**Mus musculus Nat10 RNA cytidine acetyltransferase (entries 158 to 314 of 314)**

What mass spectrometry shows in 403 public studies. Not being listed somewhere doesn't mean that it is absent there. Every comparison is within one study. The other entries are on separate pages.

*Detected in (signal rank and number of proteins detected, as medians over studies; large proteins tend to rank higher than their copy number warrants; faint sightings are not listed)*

* Paneth cells (Mus musculus with Salmonella enterica) [#2400 of 4600 (1 study)]
* colon (Mus musculus with Citrobacter rodentium) [#2500 of 4700 (1 study)]
* kidney [#3000 of 6700 (6 studies, 1800 to 4500)]
* kidney glomerulus [#3400 of 8800 (1 study)]
* large intestine [#3100 of 7300 (1 study)]
* testis [#3200 of 7800 (4 studies, 1500 to 3500)]
* lymph node fibroblastic reticular cells [#1900 of 2800 (1 study)]
* Paneth cells [#2500 of 4600 (1 study)]
* intestine [#3300 of 7600 (3 studies, 3000 to 5200)]
* neural stem cells [#2400 of 4000 (3 studies, 530 to 2500)]
* forepaw [#2200 of 3500 (1 study)]
* small intestine [#2900 of 6000 (2 studies, 2700 to 3200)]
* alveolar macrophages [#2400 of 4000 (1 study)]
* Hoxb8-derived macrophages [#2700 of 5100 (2 studies, 2700 to 2800)]
* peritoneal macrophages [#3200 of 6800 (1 study)]
* liver [#3000 of 5700 (43 studies, middle half 2700 to 3500)]
* stomach [#3500 of 7700 (3 studies, 2800 to 3600)]
* bone marrow-derived dendritic cells [#2200 of 3200 (1 study)]
* muscle [#2400 of 3500 (1 study)]
* splenic red pulp macrophages [#3300 of 6400 (1 study)]
* forearm bone [#3300 of 6400 (1 study)]
* thoracic aorta [#3700 of 7900 (1 study)]
* liver sinusoidal endothelial cells [#3400 of 6500 (1 study)]
* cerebral cortex [#3900 of 8600 (1 study)]
* blood basophils [#2600 of 3700 (1 study)]
* femur [#3400 of 6200 (1 study)]
* pancreatic cancer cells [#3700 of 7100 (1 study)]
* pelvis [#3400 of 6100 (1 study)]
* cultured microglia [#3700 of 7000 (1 study)]
* full-grown oocytes [#2800 of 4200 (1 study)]
* midbrain [#3200 of 5100 (1 study)]
* retina [#3700 of 6700 (4 studies, 2700 to 5000)]
* heart [#3700 of 6500 (3 studies, 2500 to 3900)]
* calvaria [#3100 of 4600 (1 study)]
* kidney tubules [#3800 of 6600 (1 study)]
* brain [#4200 of 7600 (9 studies, middle half 3700 to 4500)]
* skin fibroblasts [#3500 of 5400 (1 study)]
* lung [#4000 of 7000 (9 studies, middle half 3600 to 4400)]
* gonadal white adipocytes [#4300 of 7600 (1 study)]
* prefrontal cortex [#3600 of 5500 (2 studies, 3000 to 4200)]
* dorsal root ganglion [#4700 of 8800 (2 studies, 4500 to 4900)]
* brown adipose tissue [#4100 of 6600 (2 studies, 3200 to 4900)]
* thalamus [#4800 of 8800 (1 study)]
* adipose tissue [#4100 of 6500 (1 study)]
* pancreatic epithelial cells [#3700 of 5400 (1 study)]
* gonadal adipose tissue [#4100 of 6400 (1 study)]
* hippocampus [#4700 of 8400 (1 study)]
* brain endothelial cells [#4200 of 6400 (2 studies, 3900 to 4500)]
* cerebellum [#4500 of 6900 (1 study)]
* visceral adipose tissue [#5200 of 8700 (1 study)]
* subcutaneous white adipose tissue [#4700 of 7100 (2 studies, 3900 to 5500)]
* subcutaneous adipose tissue [#5200 of 8700 (1 study)]
* hippocampal neurons [#4900 of 7300 (2 studies, 4300 to 5600)]
* skeletal muscle [#5300 of 7500 (2 studies, 4500 to 6000)]

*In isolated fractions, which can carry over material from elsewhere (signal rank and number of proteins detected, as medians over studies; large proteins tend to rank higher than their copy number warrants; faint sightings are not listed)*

* pluripotent stem cells, chromatin [#89 of 5600 (1 study)]
* embryonic stem cells, mitotic chromosomes [#88 of 3100 (1 study)]
* T-cell blasts, exosomes [#96 of 3100 (1 study)]
* epiblast stem cells, chromatin [#150 of 4000 (1 study)]
* early differentiated embryonic stem cells, chromatin [#160 of 4200 (1 study)]
* embryonic stem cells, chromatin [#140 of 3400 (6 studies, 48 to 480)]
* leptotene/zygotene spermatocytes, chromatin [#120 of 1700 (1 study)]
* embryonic stem cells, nuclear extract [#230 of 3800 (1 study)]
* C2C12 cells, nucleus [#360 of 5800 (1 study)]
* embryonic stem cells, nucleus [#320 of 4200 (3 studies, 310 to 790)]
* forebrain excitatory neurons, nucleus [#260 of 2100 (1 study)]
* liver, pericentric heterochromatin [#360 of 2100 (1 study)]
* T-cell blasts, T-cell immunological synaptosomes [#510 of 3300 (1 study)]
* small intestinal epithelial cells, membranes [#790 of 6400 (1 study)]
* neocortex, polysomes [#490 of 2000 (1 study)]
* mesothelial cells, membranes [#880 of 6000 (1 study)]
* pancreas, soluble fraction [#770 of 4000 (1 study)]
* liver, nucleus [#710 of 2800 (1 study)]
* small intestinal epithelial cells, cytosol [#980 of 4900 (1 study)]
* hepatic stellate cells, membranes [#1100 of 3900 (1 study)]
* stem cells, chromatin [#1200 of 4300 (1 study)]
* bone marrow, cytoplasm [#2000 of 7300 (1 study)]
* bone marrow, membranes [#2300 of 8500 (1 study)]

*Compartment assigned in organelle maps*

* nucleolus [kidney, liver]
* nucleus [liver, RAW264.7 cells]

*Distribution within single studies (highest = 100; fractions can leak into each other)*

* blastocyst 100, morula 30, 8-cell embryo 9
* blastocyst 100, morula 65, 8-cell embryo 51, 4-cell embryo 16, down to MII oocytes 9
* liver pericentric heterochromatin 100, liver nucleus 37, brain nucleus 13, brain pericentric heterochromatin 12
* BV-2 cells 100, microglia 51, cultured microglia 25
* bone marrow 100, spleen 85, stomach 75, small intestine 71, down to gonadal adipose tissue 36
* paw skin 100, dorsal root ganglion 51, sciatic nerve 36, dorsal spinal cord 31
* fractions of neural stem cells: nucleus 100, whole 42, cytosol 41
* fractions of 4T1 cells: large extracellular vesicles 100, small extracellular vesicles 92, blebbisomes 58, 2800 g pellet 50

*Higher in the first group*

* 8-cell embryo vs 4-cell embryo — mouse oocytes and preimplantation embryos — 3x (n=3)
* LPS + IL-4 stimulation vs naive — primary B cells from mouse lymph nodes, activated in culture — 2.7x (n=3)
* activated vs naive — primary B cells from mouse lymph nodes — 2.7x (n=3)
* LPS and IL-4 (24 h) vs naive — CD19+ B cells sorted from lymph nodes of adult C57BL/6 mice — 2.4x (n=3)
* anti-CD40 + IL-4 (40 h) vs naive — B cells purified from lymph nodes of adult C57BL/6 mice — 2.3x (n=3)
* anti-IgM (40 h) vs naive — B cells purified from lymph nodes of adult C57BL/6 mice — 2.2x (n=3)
* anti-IgM + anti-CD40 (40 h) vs naive — B cells purified from lymph nodes of adult C57BL/6 mice — 2.4x (n=3)
* anti-IgM + anti-CD40 + IL-4 (40 h) vs naive — B cells purified from lymph nodes of adult C57BL/6 mice — 2.4x (n=3)
* anti-IgM + IL-4 (40 h) vs naive — B cells purified from lymph nodes of adult C57BL/6 mice — 2.2x (n=3)
* blastocyst vs full-grown oocyte — blastocysts from C57BL/6J female x PWK/PhJ male mice, cultured in vitro from 8-cell embryos vs full-grown oocytes of C57BL/6J female mice — quantified only in Blastocyst (n=2)
* Candida albicans infection (5 days) vs PBS injection — flow-sorted bone marrow neutrophils of adult mice — 8.2x (n=3)
* sorafenib vs DMSO — C2C12 mouse myotubes — 2.1x (n=3)
* CD3/CD28 activation for 48 h vs non-stimulated, empty vector — primary CD4+ T cells from mice transduced with an empty vector — 1.6x (n=4)
* CD3/CD28 stimulation for 48 h vs not stimulated, Foxk1 knockout — CD8+ T cells from wild-type mice — 1.9x (n=4)
* wild-type C. rodentium-attached cells (6 dpi) vs uninfected — EpCAM+ colonic epithelial cells sorted from distal colon of C57BL/6 mice — 1.7x (n=3)
* CRM12 C. rodentium-attached cells (6 dpi) vs uninfected — EpCAM+ colonic epithelial cells sorted from distal colon of C57BL/6 mice — 1.9x (n=3)
* CYLD-deficient vs wild-type, day 3 of reprogramming — mouse embryonic fibroblasts and early iPSC colonies during reprogramming with Yamanaka factors — 1.7x (n=3)
* CYLD-deficient vs wild-type, day 4 of reprogramming — mouse embryonic fibroblasts and early iPSC colonies during reprogramming with Yamanaka factors — 1.8x (n=3)
* day 3 vs day 0 of reprogramming, wild-type — mouse embryonic fibroblasts and early iPSC colonies during reprogramming with Yamanaka factors — 2x (n=3)
* day 3 vs day 0 of reprogramming, CYLD-deficient — mouse embryonic fibroblasts and early iPSC colonies during reprogramming with Yamanaka factors — 2.4x (n=3)
* Yamanaka factor induction (i4F-NES) vs control — cortex of E15.5 mouse embryos — 2.3x (n=4)
* RAPIDASH eluate vs sucrose cushion pellet — ribosome-associated proteins enriched by RAPIDASH from mouse E14 embryonic stem cells vs ribosome-containing sucrose cushion pellet from mouse E14 embryonic stem cells — 1.6x (n=3)
* wild-type Citrobacter rodentium infection vs uninfected — intestinal epithelial cells isolated from the colon of mice — 1.8x (n=2)
* liver-specific Lonp1 knockout vs wild type — liver of mice — 1.6x (n=3)
* 4F mini-oocytes (day 21) vs in vivo fully grown oocytes — oocyte-like cells (mini-oocytes) induced in culture from mouse embryonic stem cells vs fully grown oocytes collected from ovaries of mice — 3.5x (n=3)
* 8F mini-oocytes (day 21) vs in vivo fully grown oocytes — oocyte-like cells (mini-oocytes) induced in culture from mouse embryonic stem cells vs fully grown oocytes collected from ovaries of mice — 4.8x (n=3)
* 24 h activation with anti-CD3/CD28 vs resting, young mice — naive CD4+ T cells purified from spleens of mice — 1.9x (n=3)
* cycloheximide vs control — mouse NIH/3T3 fibroblasts — 1.6x (n=4)
* NHWD870 (4 mg/kg, 3 weeks) vs untreated — testis of six-week-old male C57 mice — 1.4x (n=3)

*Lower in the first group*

* Myc knockout vs control — splenic follicular B cells from mice, sorted and activated in culture with anti-IgM and IL-4 for 24 h — 2x (n=3)
* C. rodentium-attached vs non-attached cells, wild-type infection at 6 dpi — EpCAM+ colonic epithelial cells sorted from distal colon of C57BL/6 mice — 1.8x (n=3)
* C. rodentium-attached vs non-attached cells, CRM12 infection at 6 dpi — EpCAM+ colonic epithelial cells sorted from distal colon of C57BL/6 mice — 1.4x (n=3)
* 2i + LIF medium vs serum + LIF medium — chromatin purified by SPACE from 46C mouse embryonic stem cells — 1.7x (n=2)
* Elp3 knockout vs control, both DMSO — mouse EPP2 pancreatic cancer cells with doxycycline-induced Cas9 — 1.8x (n=5)
* Elp3 knockout vs control, both with 50 nM rapamycin — mouse EPP2 pancreatic cancer cells with doxycycline-induced Cas9 — 1.9x (n=5)
* day 4 neutrophils vs day 0 progenitors, control cells — neutrophils differentiated from mouse Hoxb8 cells for 4 days vs mouse Hoxb8 cell-derived progenitors, before differentiation — 3.3x (n=3)
* differentiated enterocyte-like state (Wnt inhibition with IWP-2) vs crypt-like state (Wnt stimulation with CHIR99021) — mini-gut organoids grown from mouse Lgr5+ intestinal stem cells in Matrigel — 2.1x (n=3)
* differentiated (Wnt inhibition, IWP-2) vs crypt-like (Wnt stimulation, CHIR99021) — mini-gut organoids grown in Matrigel from mouse Lgr5+ intestinal stem cells — 2.1x (n=3)
* Foxn1 overexpression vs GFP control, both in normoxia — cultured mouse keratinocytes co-cultured with dermal fibroblasts — 2.8x
* poly(I:C) (10 µg/ml, 24 h) vs untrained — macrophages differentiated in culture from mouse Hoxb8 progenitors with M-CSF — 1.6x (n=4)
* postnatal day 5 vs day 2 — oocytes isolated from mouse ovaries — 3.4x (n=6)
* postnatal day 15 vs day 10 — oocytes isolated from mouse ovaries — 4.6x (n=6)
* early diplotene vs late pachytene spermatocytes — sorted male germ cells from mouse testis — 1.6x (n=3)

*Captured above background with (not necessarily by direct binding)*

* anti-RBM5 rabbit antibody pull-down vs no-antibody control, wild type — brain tissue of wild-type and R6/2 Huntington's disease model mice, co-immunoprecipitation — quantified only in WT RBM5 rabbit Ab (n=4)
* MECP2 BioID pull-down vs luciferase BioID control — BioID streptavidin pull-downs from cultured mouse cortical neurons — 3.6x (n=3)
* Mta3-FLAG pull-down vs untagged control pull-down — anti-FLAG pull-downs from nuclear extracts of mouse E14 embryonic stem cells — quantified only in Mta3 bait (n=3, technical repeats)
* flow-sorted mitotic chromosomes vs mitotic lysate pellet — mitotic lysate pellet of metaphase-arrested mouse E14Tg2a embryonic stem cells — 5.3x (n=3)
* TET1 pull-down from wild-type cells vs Tet1 knockout cells — anti-TET1 ChIP-MS pull-downs from mouse embryonic stem cells grown in serum plus LIF — 2.3x (n=3)
* TRF2 ChIP vs IgG ChIP — ChIP pull-downs of crosslinked chromatin from mouse R1E embryonic stem cells — 4.3x (n=4)
* TRF2 ChIP vs IgG ChIP — ChIP pull-downs of crosslinked chromatin from mouse liver — 17x (n=4)
* MCM2-TurboID pull-down vs control — streptavidin pull-downs of biotinylated proteins from S-phase synchronized mouse NIH3T3 cells — quantified only in MCM2 (n=2)
* POLE3-TurboID pull-down vs control — streptavidin pull-downs of biotinylated proteins from S-phase synchronized mouse NIH3T3 cells — quantified only in POLE3 (n=2)
* POLE4-TurboID pull-down vs control — streptavidin pull-downs of biotinylated proteins from S-phase synchronized mouse NIH3T3 cells — quantified only in POLE4 (n=2)

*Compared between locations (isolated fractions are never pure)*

* CD11b-high vs CD11b-low precursors, both from control mice — Mus musculus bone marrow monocytes — 1.7x lower (n=4)
* brain capillary fraction vs whole brain lysate — Mus musculus — 3.3x higher (n=4)
* GFP-positive interneurons vs GFP-negative cells, both from sham mice — Mus musculus — 3.5x higher (n=6)
* GFP-positive interneurons vs GFP-negative cells, both sham — Mus musculus — 7.5x lower (n=6)
* villi vs crypts, both pair-fed — Mus musculus — 3.5x lower (n=7)
* kidney vs liver, ZT4 — Mus musculus nuclear extract — 3.7x lower (n=3)
* kidney vs liver, ZT7 — Mus musculus nuclear extract — 2.4x lower (n=3)
* kidney vs liver, ZT10 — Mus musculus nuclear extract — 2.9x lower (n=3)
* liver vs brain — Mus musculus — 1.7x higher (n=2)
* nucleus vs whole cell input — mouse neural stem cells — 2.3x higher (n=4)
* nucleus vs cytosol — mouse neural stem cells — 2.3x higher (n=4)
* outer nuclear layer vs photoreceptor segments, in control mice — Mus musculus — 2.5x higher (n=6)
* epithelial cell-enriched fraction vs whole jejunum tissue — Mus musculus — 12x lower (n=9)
* exosomes vs parental cell lysate — Mus musculus T-cell blasts — 28x higher (n=3)
* TIS vs parental cell lysate — Mus musculus T-cell blasts — 3.6x higher (n=3)
* exosomes vs parental cell lysate — Mus musculus T-cell blasts — 2.6x higher (n=3)